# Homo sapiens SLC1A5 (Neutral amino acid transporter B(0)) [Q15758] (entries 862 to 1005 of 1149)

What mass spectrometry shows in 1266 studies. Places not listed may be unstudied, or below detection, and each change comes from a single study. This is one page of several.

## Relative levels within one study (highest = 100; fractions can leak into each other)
NCI-H1437 cells culture medium 100, NCI-H1975 cells culture medium 76, NCI-H23 cells culture medium 39
GIN28 cells membranes 100, astrocytes membranes 52, GIN8 cells membranes 44, GIN31 cells membranes 19
SK-OV-3 cells 100, A2780 cells 92, CaOV3 cells 89, NIH:OVCAR-3 cells 63, down to IGROV1 cells 40
bone marrow reticulocytes 100, reticulocytes 14
fractions of neural stem cells: nucleus 100, whole 49, cytosol 33
K562 cells 100, MOLM-16 cells 50, NOMO-1 cells 50
fractions of MDA-MB-231 cells: large extracellular vesicles 100, small extracellular vesicles 86, motile vesicles 74, blebbisomes 38

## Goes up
3D culture vs 2D adherent culture, control shGFP cells — human A673 Ewing sarcoma cells — 1.4× (n=3)
osteogenic induction for 14 days vs growth medium (day 0), mock control cells — human ASC/TERT1 adipose-derived mesenchymal stem cells carrying an empty vector — 1.8× (n=3)
EBV infection (2 days) vs uninfected — primary B cells isolated from human peripheral blood and cultured — 5.7× (n=3)
EBV infection (4 days) vs uninfected — primary B cells isolated from human peripheral blood and cultured — 9.7× (n=3)
EBV infection (7 days) vs uninfected — primary B cells isolated from human peripheral blood and cultured — 7.8× (n=3)
EBV infection (14 days) vs uninfected — primary B cells isolated from human peripheral blood and cultured — 6.9× (n=3)
EBV infection (28 days) vs uninfected — primary B cells isolated from human peripheral blood and cultured — 6.7× (n=3)
active MSC-EV preparations vs platelet lysate EV control — extracellular vesicles from conditioned medium of human bone marrow mesenchymal stromal cells vs extracellular vesicles prepared from unconditioned platelet lysate-supplemented culture medium — 5.4× (n=3)
bone marrow (immature) reticulocytes vs circulating reticulocytes — human bone marrow reticulocytes vs human circulating reticulocytes isolated from peripheral blood — 6.8× (n=4)
alpha variant SARS-CoV-2 (3 days) vs not infected — human Calu-3 lung adenocarcinoma cells — 1.4× (n=3)
ancestral SARS-CoV-2 (7 days) vs UV-inactivated ancestral virus — human Calu-3 lung adenocarcinoma cells — 1.3× (n=3)
ancestral SARS-CoV-2 (7 days) vs not infected — human Calu-3 lung adenocarcinoma cells — 1.4× (n=3)
alpha variant SARS-CoV-2 (7 days) vs not infected — human Calu-3 lung adenocarcinoma cells — 1.7× (n=3)
anti-CD3/CD28 activation (12 h) vs unstimulated — human CD4+ T cells isolated from peripheral blood — quantified only in CD4 12 h (n=3)
anti-CD3/CD28 activation with IL-2 (24 h) vs unstimulated — human CD8+ T cells isolated from peripheral blood — quantified only in CD8 24 h (n=3)
24 h after BCR stimulation vs before stimulation — primary chronic lymphocytic leukemia B cells from peripheral blood of patients, cultured ex vivo — 4.4× (n=6)
96 h after BCR stimulation vs before stimulation — primary chronic lymphocytic leukemia B cells from peripheral blood of patients, cultured ex vivo — 13× (n=6)
colorectal cancer tumor vs adjacent normal tissue — colon tissue from colorectal cancer patients — 1.6× (n=45)
PCM554 vs control — human colon cancer epithelial cells in culture — 1.5× (n=3)
1% O2 vs 20% O2 for 7 days — primary human coronary artery endothelial cells cultured for 7 days — 2.2× (n=5)
covalent PIN1 inhibitor CL41 vs DMSO — cultured human cells — 1.3× (n=2)
GC7 vs untreated — human DU145 prostate cancer cells — 1.5× (n=3)
neoplastic parenchyma vs histologically healthy acinar parenchyma — microdissected parenchymal regions of pancreas from pancreatic ductal adenocarcinoma patients — 3.2× (n=9)
5 µM FRB44 vs untreated — patient-derived GNS166 glioma stem cells cultured as adherent neural stem cell cultures — 1.6× (n=4)
auranofin vs untreated control — human HCT116 colorectal carcinoma cells — 1.7× (n=3)
ATP5PD knockout vs wild type — human HEK293T cells — 1.7× (n=3)
LYSET knockout vs wild type — lysosomes purified from human HEK293T cells — 6× (n=3)
day 11 vs day 7 of culture — human hematopoietic stem cells cultured ex vivo — 1.9× (n=4)
PNPLA3-I148M vs wild-type PNPLA3 — human Hep3B hepatoma cells with endogenous PNPLA3 (HiBiT-tagged) — 1.5× (n=8)
HNF4A DNA-binding domain deletion vs wild type, at day 9 — hepatic progenitor cells (day 9 of differentiation) derived from human embryonic stem cells — quantified only in Day 9 DBD mutant (n=4)
HNF4A DNA-binding domain deletion vs wild type, at day 16 — immature hepatocytes (day 16 of differentiation) derived from human embryonic stem cells — 2.1× (n=4)
simvastatin (25 µM, 48 h) vs vehicle control — human HepG2 cells — 2.1× (n=3, technical repeats)
MG132 (from 2 h after infection) vs no MG132, in vaccinia virus infection at 12 h — human HFFF-TERT fibroblasts — 1.5× (n=3)
10 mM FAC vs untreated — human Huh7 hepatoma cells — 1.5× (n=4)
ulcer edge vs paired non-involved tissue — ileal biopsies from patients with Crohn's disease — 1.7× (n=8)
day 7 vs day 0 of differentiation — human imBMEP-A immortalized bone marrow erythroid progenitor cells — 2× (n=8)
PHLDA1 silencing vs control shRNA — human IMR-32 neuroblastoma cells stably transduced with shRNA lentivirus — 1.7× (n=5)
serum starvation (0.01% FBS, 1 day) vs complete medium — proliferative early-passage human IMR90 lung fibroblasts — 1.9× (n=3)
hydrogen peroxide (2 h, lysed 24 h later) vs untreated — proliferative early-passage human IMR90 lung fibroblasts — 1.5× (n=3)
ATG12 knockout vs wild type — human H9 embryonic stem cell-derived induced neurons at day 20 of differentiation — 1.7× (n=4)
lesional vs non-lesional skin of psoriasis patients — laser-microdissected inner epidermis (excluding stratum corneum) of human skin biopsies — 2.5× (n=8)
day 60 vs day 5 of maturation, wild type — human iPSC-derived cardiomyocytes — 6.2× (n=3)
day 60 vs day 5 of maturation, cTnC D65A mutant — human iPSC-derived cardiomyocytes — 7.4× (n=3)
ATP6V1E1 knockdown vs non-targeting control — lysosomes isolated by Lyso-IP from human K562 CRISPRi cells (total lysosomal extract) — 1.8× (n=3)
bicalutamide-resistant vs parental — human LNCaP prostate cancer cells grown in 2D culture — 2.8× (n=3)
apalutamide-resistant vs parental — human LNCaP prostate cancer cells grown in 2D culture — 2.8× (n=3)
apalutamide-resistant vs parental — human LNCaP prostate cancer cells grown as 3D organoids in matrix — 2× (n=4)
lung tumor vs normal tumor-adjacent tissue — lung tissue of non-small cell lung cancer patients — 1.5× (n=25)
squamous cell carcinoma vs adenocarcinoma — early-stage non-small cell lung cancer tumours — 1.6× (n=32)
squamous cell carcinoma vs adenocarcinoma — primary non-small cell lung tumours from patients — 1.6× (n=24)
TGF-β1 vs untreated — human LX-2 hepatic stellate cell line lysates — 1.8× (n=6)
classical Hodgkin lymphoma cells vs germinal centre B cells — laser-microdissected cells from FFPE lymph node tissue of a patient with composite lymphoma — quantified only in cHL (n=4, technical repeats)
classical Hodgkin lymphoma cells vs small lymphocytic lymphoma cells — laser-microdissected cells from FFPE lymph node tissue of a patient with composite lymphoma — quantified only in cHL (n=4, technical repeats)
stimulation (anti-CD3/CD28, IL-12, IL-18, 18 h) vs IL-2 only — IL-2 expanded human MAIT cells isolated from blood and cultured — 2.5× (n=4)
FGF2 (24 h) vs control — human MCF-7 breast cancer cells — 2.2× (n=3)
FGF4 (24 h) vs control — human MCF-7 breast cancer cells — 1.9× (n=3)
palbociclib (7 days) vs DMSO — serum-free culture medium of human MDA-MB-231 breast cancer cells — 1.3× (n=3)
TR-57 (150 nM, 48 h) vs DMSO vehicle — human MDA-MB-231 triple-negative breast cancer cells — 2× (n=11)
wild-type COX4I1 cDNA vs empty vector — mitochondria isolated from COX4I1-knockout human MOLM-13 leukemia cells — 1.4× (n=3)
extracellular ORF8 (48 h) vs mock — human monocyte-derived M1 macrophages (M-CSF differentiated, then LPS and IFN-γ for 2 days) — 1.9× (n=3)
CAF-induced MDSC vs immature dendritic cells — monocyte-derived myeloid cells from healthy human blood donors — 2.2× (n=3)
day 10 vs day 1 of differentiation, without IGF1 — primary human myotubes differentiated in culture from skeletal muscle myoblasts in serum-free medium — 1.9× (n=4)
day 10 vs day 1 of differentiation, with IGF1 — primary human myotubes differentiated in culture from skeletal muscle myoblasts in serum-free medium — 2.1× (n=4)
IFN-γ (48 h) vs no IFN-γ, both with negative control siRNA — human NCI-H1944 lung adenocarcinoma cells — 1.3× (n=3)
pancreatoblastoma vs normal — formalin-fixed paraffin-embedded pancreas tissue from people — 14× (n=9)
day 59 duct-like organoids vs day 13 pancreatic progenitors — pancreatic cells differentiated in vitro from human embryonic stem cell line HUES8 — 3.2× (n=3)
signet ring carcinoma cells vs non-cancerous epithelial cells — laser-microdissected cells from formalin-fixed prostate tissue of a patient with signet ring cell carcinoma — 1.9× (n=3)
12 h after enzymatic dissociation vs undissociated monolayer — human induced pluripotent stem cell-derived retinal pigment epithelium monolayers — 3.6× (n=3)
48 h after enzymatic dissociation vs undissociated monolayer — human induced pluripotent stem cell-derived retinal pigment epithelium monolayers — 4.9× (n=3)
BCH-HSP-C01 vs DMSO vehicle, in AP4B1 knockout cells — retinoic acid-differentiated human SH-SY5Y neuroblastoma cells — 1.7× (n=6)
VZV infection (22 h) vs uninfected — human SK-N-BE2 neuroblastoma cells — 1.6× (n=4)
VZV infection (30 h) vs uninfected — human SK-N-BE2 neuroblastoma cells — 1.7× (n=4)
chronic vs acute stimulation at day 6 — in vitro stimulated primary human T cells — 2.6× (n=3)
chronic vs acute stimulation at day 8 — in vitro stimulated primary human T cells — 2.7× (n=3)
chloroquine vs untreated — small extracellular vesicles from human triple-negative breast cancer cells — 1.5× (n=3)
CPSF6 knockdown vs non-silencing control, both at 37 °C — human U-2 OS osteosarcoma cells — 1.6× (n=4)
1 mM glyoxal (48 h) vs untreated — primary human umbilical vein endothelial cells (HUVEC) — 2× (n=4)
1 nM R1881 for 28 h vs DMSO — human VCaP prostate cancer cells after 2 days in hormone-deprived medium — 1.9× (n=3)
100 mM ethanol for 48 h vs untreated — human VL-17A cells (HepG2 derivative overexpressing alcohol dehydrogenase and CYP2E1) — 1.8× (n=5)

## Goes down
22Rv1 prostate cancer cells vs benign RWPE-1 cells, both in MEM — human 22Rv1 prostate cancer cells vs human RWPE-1 benign prostate epithelial cells — 2.4× (n=3)
bleomycin (60 ug/mL, 72 h) vs DMSO control — human A549 lung adenocarcinoma cells — 1.7× (n=5)
4 Gy ionizing radiation vs unirradiated, both control siRNA — human A549 lung carcinoma cells — 1.6× (n=3)
adrenocortical tumour vs normal adrenal tissue — adrenal gland tissue from children — 1.7× (n=32)
term vs second trimester gestation — extracellular vesicles isolated from human amniotic fluid — 1.5× (n=6)
hESC-macrophage engraftment vs no macrophages, day 3 — engineered cardiac microtissues from human embryonic stem cell-derived cardiomyocytes and fibroblasts — 1.9× (n=7)
tazemetostat vs DMSO, wild-type HIV-1 infection — human CD4+ T cells infected in vitro with wild-type HIV-1 — 2.1× (n=6)
TWS119 (7 µmol/L) vs DMSO — chronically stimulated human primary CD8+ T cells expanded in culture — 1.5× (n=3)
day 25 vs day 0 of differentiation — human cerebral organoids derived from stem cells — 1.8× (n=4)
day 43 vs day 0 of differentiation — human cerebral organoids derived from stem cells — 2.5× (n=4)
day 70 vs day 0 of differentiation — human cerebral organoids derived from stem cells — 3.1× (n=4)
day 120 vs day 0 of differentiation — human cerebral organoids derived from stem cells — 2.9× (n=4)
doxycycline-induced EWSR1-FLI1 knockdown vs untreated — human CHLA-10 Ewing sarcoma cells with doxycycline-inducible EWSR1-FLI1 shRNA — 1.6× (n=3)
L37AY40A mutant anastellin (30 µM, 24 h) vs untreated — conditioned basal media from primary human coronary artery smooth muscle cells — 2.9× (n=3)
cortical organoids (IDMA medium) vs undifferentiated iPSCs — 10-week cortical organoids differentiated from human induced pluripotent stem cells vs human induced pluripotent stem cells (UCLiOO017-A-1 line) — 58× (n=3)
cortical organoids (BrainPhys medium) vs undifferentiated iPSCs — 10-week cortical organoids differentiated from human induced pluripotent stem cells vs human induced pluripotent stem cells (UCLiOO017-A-1 line) — 16× (n=3)
Torin vs DMSO — cultured human cells (FamC set) — 1.5× (n=4)
conversion into adipocyte-like cells vs non-converted fibroblasts — normal human dermal fibroblasts cultured in vitro — 1.7× (n=6)
14 days of differentiation (PBS) vs undifferentiated — human neural stem cells differentiated in culture for 14 days vs human neural stem cells in culture — 1.8× (n=3)
rosiglitazone vs solvent control — adipocytes differentiated in culture from stromal vascular fraction cells of human subcutaneous adipose tissue — 2× (n=7)
embryoid bodies vs iPSCs — embryoid bodies differentiated from human hi12 iPSCs vs human hi12 induced pluripotent stem cells — 1.8× (n=3)
embryoid body differentiation vs undifferentiated stem cells — embryoid bodies differentiated from human H9 embryonic stem cells vs human H9 embryonic stem cells — 2.1× (n=3)
embryoid body differentiation vs undifferentiated stem cells — embryoid bodies differentiated from human HS980 embryonic stem cells vs human HS980 embryonic stem cells — 1.9× (n=3)
19,20-DHDP (10 µmol/L) vs solvent (0.1% DMSO) — endothelial cell-pericyte junction proteins recovered from filter pores of human umbilical vein endothelial cell and brain pericyte co-cultures — 11× (n=3)
doxycycline-induced EWSR1-ERG knockdown vs untreated — human EW-3 Ewing sarcoma cells with doxycycline-inducible EWSR1-ERG shRNA — 1.7× (n=3)
YRDC knockdown vs control knockdown, both in high threonine medium — human GSC456 glioblastoma stem cells — 1.4× (n=4)
hydrocortisone (2.75 µM, 48 h) vs vehicle — human H1944 lung adenocarcinoma cells grown after hormone deprivation — 1.6× (n=3)
TGFB1 (10 ng/mL, 48 h) vs untreated — human HCCLM3 hepatocellular carcinoma cells — 1.7× (n=3)
miR-195-5p mimic vs negative control mimic — human HCT116 colorectal cancer cells — 1.6× (n=3)
miR-497-5p mimic vs negative control mimic — human HCT116 colorectal cancer cells — 2× (n=3)
CSC-enriched spheroids in serum-free 3D culture vs adherent parental cells in serum-containing medium — human HCT116 colorectal cancer cells — 3× (n=3)
non-peripartum cardiomyopathy vs healthy donors — left ventricular myocardium of adult women — 1.6× (n=4)
COX6B1 knockout vs wild type — human HEK293 cells — 1.9× (n=3)
chronic heat stress 39 °C for 4 days vs 37 °C, wild type — human HEK293T cells — 1.7× (n=3)
chronic heat stress 39 °C for 1 day vs 37 °C, Hsp90α knockout — human HEK293T cells — 1.7× (n=3)
chronic heat stress 39 °C for 4 days vs 37 °C, Hsp90α knockout — human HEK293T cells — 3.2× (n=3)
chronic heat stress 39 °C for 4 days vs 37 °C, Hsp90β knockout — human HEK293T cells — 2.6× (n=3)
day 12 of hepatogenic differentiation vs day 0 undifferentiated — human induced pluripotent stem cells undergoing hepatogenic differentiation — 11× (n=4)
day 12 of HC3X differentiation vs day 0 undifferentiated — human induced pluripotent stem cells undergoing hepatogenic differentiation — 5.9× (n=4)
vaccinia virus infection (18 h) vs mock — human HFFF-TERT fibroblasts, cell-surface glycoprotein enrichment — 1.5× (n=2)
sodium butyrate (0.5 mM, 5 days) vs undifferentiated — human HL-60 clone 15 cells — 1.9× (n=4)
sodium butyrate plus IL-5 (5 days) vs undifferentiated — human HL-60 clone 15 cells — 2× (n=4)
miR-940 overexpression vs control pre-miR transfection — human HT-1080 fibrosarcoma cells — 2× (n=4)
ionizing radiation-induced senescence vs proliferating cells — human hTERT RPE-1 retinal pigment epithelial cells — 3.5× (n=4)
induced hepatocytes vs iPSCs, both control — induced hepatocytes differentiated from human iPSCs in culture vs human induced pluripotent stem cells — 3.8× (n=5)
Ngn2-induced neurons (18 days) vs hiPSCs — human hiPSC-derived Ngn2-induced neurons vs human hiPSCs — 15× (n=2)
day 1 vs day 0 of neuronal differentiation — H9 human embryonic stem cells differentiating into induced neurons by NGN2 induction — 1.4× (n=2)
day 2 vs day 0 of neuronal differentiation — H9 human embryonic stem cells differentiating into induced neurons by NGN2 induction — 2.3× (n=2)
day 4 vs day 0 of neuronal differentiation — H9 human embryonic stem cells differentiating into induced neurons by NGN2 induction — 4.8× (n=2)
day 6 vs day 0 of neuronal differentiation — H9 human embryonic stem cells differentiating into induced neurons by NGN2 induction — 5.2× (n=2); this study has 3 more such comparisons
9 days of differentiation vs undifferentiated iPSCs — human iPSC-derived NGN2-induced glial-free excitatory neurons (igNeurons) differentiated from iPSCs — 3.1× (n=3)
day 40 neurons vs undifferentiated iPSCs — human iPSC-derived NGN2-induced glial-free excitatory neurons (igNeurons) differentiated from iPSCs — 12× (n=3)
day 7 of neuronal induction vs undifferentiated iPSCs — human iPSC-derived cells carrying doxycycline-inducible NGN2, cultured feeder-free — 5.8× (n=3)
day 14 of neuronal induction vs undifferentiated iPSCs — human iPSC-derived cells carrying doxycycline-inducible NGN2, cultured feeder-free — 3.8× (n=3)
day 17 of differentiation vs day 0 — human induced pluripotent stem cells differentiated into keratinocytes in culture — 3× (n=5)
day 3 of neuronal differentiation vs undifferentiated iPSCs — human KOLF2.1J iPSCs differentiated into neurons in culture — 2.3× (n=5)
day 7 of neuronal differentiation vs undifferentiated iPSCs — human KOLF2.1J iPSCs differentiated into neurons in culture — 5.9× (n=5)
day 10 of neuronal differentiation vs undifferentiated iPSCs — human KOLF2.1J iPSCs differentiated into neurons in culture — 5.2× (n=5)